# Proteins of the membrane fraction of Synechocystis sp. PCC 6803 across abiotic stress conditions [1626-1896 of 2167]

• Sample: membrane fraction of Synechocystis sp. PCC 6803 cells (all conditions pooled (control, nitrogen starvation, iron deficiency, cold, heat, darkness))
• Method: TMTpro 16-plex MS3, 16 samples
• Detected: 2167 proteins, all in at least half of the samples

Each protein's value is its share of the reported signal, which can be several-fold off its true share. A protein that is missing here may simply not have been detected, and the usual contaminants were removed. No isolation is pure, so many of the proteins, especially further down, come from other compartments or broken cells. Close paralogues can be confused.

rank	id	description	abundance (ppm)
1626	slr1429	Slr1429 protein	26
1627	sll0886	Sll0886 protein	26
1628	sll1532	Sll1532 protein	26
1629	slr0852	Slr0852 protein	25
1630	sll1864	probable chloride channel protein	25
1631	cry	Cryptochrome DASH	25
1632	slr1610	putative C-3 methyl transferase	25
1633	slr2041	probable two-component response regulator	25
1634	slr1566	Slr1566 protein	25
1635	slr8015	plasmid partitioning protein, ParA family	25
1636	sll5052	similar to exopolysaccharide export protein	25
1637	gdmH	Guanidine hydrolase	25
1638	slr1462	Slr1462 protein	25
1639	sll0854	Sll0854 protein	25
1640	sfsA	Sugar fermentation stimulation protein homolog	25
1641	slr1046	putative TatA protein	25
1642	sll1447	Sll1447 protein	25
1643	slr0103	unknown protein	25
1644	slr1799	Slr1799 protein	25
1645	slr7073	Slr7073 protein	25
1646	slr1438	Slr1438 protein	25
1647	sll0042	methyl-accepting chemotaxis protein for positive phototaxis	24
1648	slr0748	Slr0748 protein	24
1649	recO	DNA repair protein RecO	24
1650	slr1397	unknown protein	24
1651	ftrV	Ferredoxin-thioredoxin reductase, variable chain	24
1652	slr1115	probable methyltransferase	24
1653	sll0625	unknown protein	24
1654	trmFO	Methylenetetrahydrofolate--tRNA-(uracil-5-)-methyltransferase TrmFO	24
1655	slr0630	Slr0630 protein	24
1656	sll0590	unknown protein	23
1657	slr7061	unknown protein	23
1658	slr0651	Slr0651 protein	23
1659	slr6014	unknown protein	23
1660	sll1769	Thylakoid protein sll1769	23
1661	slr0238	Slr0238 protein	23
1662	sll1709	3-ketoacyl-acyl carrier protein reductase	23
1663	dapF	Diaminopimelate epimerase	23
1664	rpsO	Small ribosomal subunit protein uS15	23
1665	glyQ	Glycine--tRNA ligase alpha subunit	23
1666	slr9201	unknown protein	23
1667	slr8030	Slr8030 protein	23
1668	slr1037	two-component response regulator CheY subfamily	23
1669	coaX	Type III pantothenate kinase	23
1670	sll0993	potassium channel	23
1671	slr1253	unknown protein	23
1672	sll0905	Nucleoside triphosphate pyrophosphatase	23
1673	sll1005	MazG protein homolog	23
1674	sll1689	group2 RNA polymerase sigma factor SigE	23
1675	slr0267	Ribosome biogenesis GTPase A	23
1676	slr1152	Uncharacterized protein slr1152	23
1677	slr0263	Slr0263 protein	23
1678	slr1150	unknown protein	23
1679	sll1329	inositol monophosphate family protein	23
1680	sll1667	periplasmic protein, similar to mitochondrial outer membrane 72K protein	22
1681	sll0644	probable esterase	22
1682	uppS	Isoprenyl transferase	22
1683	chlN	Light-independent protochlorophyllide reductase subunit N	22
1684	slr5023	Slr5023 protein	22
1685	slr0815	Slr0815 protein	22
1686	sll0501	Uncharacterized glycosyltransferase sll0501	22
1687	sll0676	Sll0676 protein	22
1688	slr0477	phosphoribosylglycinamide formyltransferase	22
1689	frmA	S-(hydroxymethyl)glutathione dehydrogenase	22
1690	miaA	tRNA dimethylallyltransferase	21
1691	slr0302	unknown protein	21
1692	sll0191	Uncharacterized PKHD-type hydroxylase sll0191	21
1693	slr0878	Slr0878 protein	21
1694	slr1533	Slr1533 protein	21
1695	sll0176	Sll0176 protein	21
1696	sll1138	Sll1138 protein	21
1697	sll1906	44.5 kD bacteriochlorophyll synthase subunit	21
1698	sll0264	probable dioxygenase Rieske iron-sulfur component	21
1699	sll0867	Sll0867 protein	21
1700	slr6013	unknown protein	21
1701	slr0583	similar to GDP-fucose synthetase	21
1702	mscL	Large-conductance mechanosensitive channel	21
1703	slr5054	probable glycosyltransferase	21
1704	slr1083	Slr1083 protein	20
1705	clpP1	ATP-dependent Clp protease proteolytic subunit 1	20
1706	ribH	6,7-dimethyl-8-ribityllumazine synthase	20
1707	sll1897	Sll1897 protein	20
1708	sll0412	UPF0754 thylakoid membrane protein sll0412	20
1709	slr0617	unknown protein	20
1710	slr0655	Slr0655 protein	20
1711	pfkA1	ATP-dependent 6-phosphofructokinase 1	20
1712	menC	o-succinylbenzoate synthase	20
1713	sll1971	probable hexosyltransferase	20
1714	slr1053	unknown protein	20
1715	slr1122	Slr1122 protein	20
1716	slr6039	Slr6039 protein	20
1717	slr1045	Probable ABC transporter permease protein slr1045	20
1718	slr1534	Putative carboxypeptidase slr1534	20
1719	slr1592	Uncharacterized RNA pseudouridine synthase slr1592	20
1720	sll0069	Sll0069 protein	20
1721	ssl2245	unknown protein	20
1722	rsmA	Ribosomal RNA small subunit methyltransferase A	20
1723	sll1473	a part of phytochrome-like sensor histidine kinase gene (disrupted by insertion of IS)	20
1724	slr1773	unknown protein	19
1725	sll0647	unknown protein	19
1726	csd	Probable cysteine desulfurase	19
1727	nrdR	Transcriptional repressor NrdR	19
1728	sll5050	probable glycosyltransferase	19
1729	slr1420	probable sugar kinase	19
1730	sll1439	unknown protein	19
1731	slr1856	phosphoprotein substrate of icfG gene cluster	19
1732	slr2084	Slr2084 protein	19
1733	sll7028	Sll7028 protein	19
1734	sll0756	unknown protein	19
1735	pdxJ	Pyridoxine 5'-phosphate synthase	19
1736	deoC	Deoxyribose-phosphate aldolase	19
1737	slr0813	Ceramide glucosyltransferase	19
1738	hemJ	Protoporphyrinogen IX oxidase	19
1739	sll1280	Sll1280 protein	19
1740	sll0934	carboxysome formation protein CcmA	19
1741	ssl1972	UPF0367 protein ssl1972	19
1742	sll0910	unknown protein	19
1743	slr1509	membrane subunit of a Ktr-like ion transport system	18
1744	sll1956	Sll1956 protein	18
1745	slr0361	Uncharacterized RNA pseudouridine synthase slr0361	18
1746	sll7085	unknown protein	18
1747	sll8006	type I restriction-modification system, S subunit	18
1748	slr0232	Uncharacterized membrane protein slr0232	18
1749	slr0386	unknown protein	18
1750	slr0229	Uncharacterized oxidoreductase slr0229	18
1751	slr1467	precorrin isomerase	18
1752	sll0661	hypothetical protein YCF35	18
1753	sll0221	bacterioferritin comigratory protein	18
1754	slr1739	photosystem II 13 kDa protein homolog	18
1755	slr0377	unknown protein	18
1756	metG	Methionine--tRNA ligase	18
1757	sll1921	Sll1921 protein	18
1758	sll1613	Uncharacterized protein sll1613	18
1759	slr0064	Putative RNA methyltransferase slr0064	18
1760	nadA	Quinolinate synthase	17
1761	slr7012	Slr7012 protein	17
1762	sll0638	periplasmic protein, function unknown	17
1763	slr0687	probable two-component response regulator	17
1764	truB	tRNA pseudouridine synthase B	17
1765	sll1039	Sll1039 protein	17
1766	slr1926	Slr1926 protein	17
1767	fni	Isopentenyl-diphosphate delta-isomerase	17
1768	sll1395	dTDP-6-deoxy-L-mannose-dehydrogenase	17
1769	slr2122	Slr2122 protein	17
1770	sll1683	lysine decarboxylase	17
1771	slr1593	Slr1593 protein	17
1772	sll0860	Sll0860 protein	17
1773	sll0544	DNA polymerase III subunit delta	17
1774	sll1378	periplasmic protein, function unknown	17
1775	sll1697	Thylakoid-associated protein sll1697	17
1776	slr0806	Slr0806 protein	17
1777	slr1114	Slr1114 protein	17
1778	slr1778	unknown protein	17
1779	aroE	Shikimate dehydrogenase (NADP(+))	16
1780	slr0211	Slr0211 protein	16
1781	infA	Translation initiation factor IF-1	16
1782	sll1486	Sll1486 protein	16
1783	sll1717	unknown protein	16
1784	sll1233	Sll1233 protein	16
1785	fabD	Malonyl CoA-acyl carrier protein transacylase	16
1786	ppk	Polyphosphate kinase	16
1787	slr1109	similar to ankyrin	16
1788	phoU	Phosphate-specific transport system accessory protein PhoU homolog	16
1789	slr1501	probable acetyltransferase	16
1790	slr0983	glucose-1-phosphate cytidylyltransferase	16
1791	rsgA	Small ribosomal subunit biogenesis GTPase RsgA	16
1792	acpP	Acyl carrier protein	16
1793	sll0067	glutathione S-transferase	16
1794	anmK	Anhydro-N-acetylmuramic acid kinase	16
1795	slr1917	Slr1917 protein	15
1796	sll0685	Sll0685 protein	15
1797	sll0031	Sll0031 protein	15
1798	slr1827	Slr1827 protein	15
1799	sll1253	A-adding tRNA nucleotidyltransferase	15
1800	malQ	4-alpha-glucanotransferase	15
1801	slr1232	unknown protein	15
1802	slr1971	Slr1971 protein	15
1803	slr1666	pleiotropic regulatory protein homolog	15
1804	cbiD	Cobalt-precorrin-5B C(1)-methyltransferase	15
1805	slr6107	Slr6107 protein	15
1806	slr1798	unknown protein	15
1807	cynS	Cyanate hydratase	15
1808	slr1928	type 4 pilin-like protein	15
1809	ssr5106	Ssr5106 protein	15
1810	slr0880	similar to fibronectin binding protein	15
1811	sll1284	esterase	15
1812	slr1161	Slr1161 protein	15
1813	slr0545	Auxin-induced protein	15
1814	slr1043	similar to chemotaxis protein CheW	15
1815	slr0680	Slr0680 protein	15
1816	sll1979	Sll1979 protein	15
1817	sll0736	Sll0736 protein	14
1818	sll1011	Sll1011 protein	14
1819	arsI2/arsI1	Arsenate reductase ArsI2	14
1820	sll1081	ABC transport system permease protein	14
1821	sll0451	UPF0039 protein sll0451	14
1822	cofH	5-amino-6-(D-ribitylamino)uracil--L-tyrosine 4-hydroxyphenyl transferase	14
1823	murI	Glutamate racemase	14
1824	slr0239	precorrin-4 C11-methyltransferase	14
1825	sll1891	unknown protein	14
1826	slr7094	Slr7094 protein	14
1827	slr1515	putative membrane protein required for bicarbonate uptake	14
1828	slr0841	periplasmic protein, function unknown	14
1829	sll7078	unknown protein	14
1830	slr1450	unknown protein	14
1831	glbN	Group 1 truncated hemoglobin GlbN	14
1832	sll1681	unknown protein	14
1833	lnt	Apolipoprotein N-acyltransferase	14
1834	sll5043	probable glycosyltransferase	14
1835	slr0612	Uncharacterized RNA pseudouridine synthase slr0612	14
1836	slr1307	Slr1307 protein	14
1837	sll8002	Sll8002 protein	14
1838	dnaB	Replicative DNA helicase DnaB	14
1839	slr1478	Slr1478 protein	14
1840	ssr2975	unknown protein	14
1841	slr0491	Slr0491 protein	14
1842	slr0397	Slr0397 protein	14
1843	slr0304	Slr0304 protein	14
1844	slr2080	Slr2080 protein	14
1845	sll0294	Sll0294 protein	13
1846	slr0755	Slr0755 protein	13
1847	slr0298	FraH protein homolog	13
1848	sll2008	processing protease	13
1849	slr1520	oxidoreductase, aldo/keto reductase family	13
1850	sll1001	ATP-binding protein of ABC transporter	13
1851	slr0292	Slr0292 protein	13
1852	slr1187	unknown protein	13
1853	slr1815	Slr1815 protein	13
1854	hisG	ATP phosphoribosyltransferase	13
1855	slr0303	Slr0303 protein	13
1856	sll0040	positive phototaxis protein, homologous to chemotaxis protein CheW	13
1857	btpA	Photosystem I biogenesis protein BtpA	13
1858	sll0448	unknown protein	13
1859	slr1212	similar to two-component sensor histidine kinase	13
1860	mutL	DNA mismatch repair protein MutL	13
1861	slr0981	Slr0981 protein	13
1862	sll1929	competence protein ComE	13
1863	hik34	Sensor histidine kinase Hik34	13
1864	sll1286	transcriptional regulator	13
1865	slr0885	Slr0885 protein	13
1866	sll0855	putative channel transporter	13
1867	slr1670	unknown protein	13
1868	slr1259	Slr1259 protein	13
1869	slr0619	Slr0619 protein	13
1870	sll1459	Putative 5'-nucleotidase alr3139	13
1871	priA	Replication restart protein PriA	12
1872	sll0503	Sll0503 protein	12
1873	dapA	4-hydroxy-tetrahydrodipicolinate synthase	12
1874	slr1343	Slr1343 protein	12
1875	slr6100	Slr6100 protein	12
1876	sll1937	ferric uptake regulation protein	12
1877	ssl1328	hypothetical protein	12
1878	sll0252	unknown protein	12
1879	sll1563	unknown protein	12
1880	slr0656	Slr0656 protein	12
1881	sll1878	iron(III)-transport ATP-binding protein	12
1882	slr1101	Universal stress protein Slr1101	12
1883	tgt	Queuine tRNA-ribosyltransferase	12
1884	pyrC	Dihydroorotase	12
1885	slr0816	Slr0816 protein	12
1886	ssl2595	Ssl2595 protein	12
1887	sll0055	processing protease	12
1888	slr0727	unknown protein	12
1889	slr0109	unknown protein	12
1890	sll1193	Sll1193 protein	12
1891	slr1203	Slr1203 protein	12
1892	sll1512	Uncharacterized HTH-type transcriptional regulator sll1512	12
1893	slr1072	GDP-D-mannose dehydratase	12
1894	sll1352	unknown protein	12
1895	ackA	Acetate kinase	12
1896	slr1124	phosphoglycerate mutase	11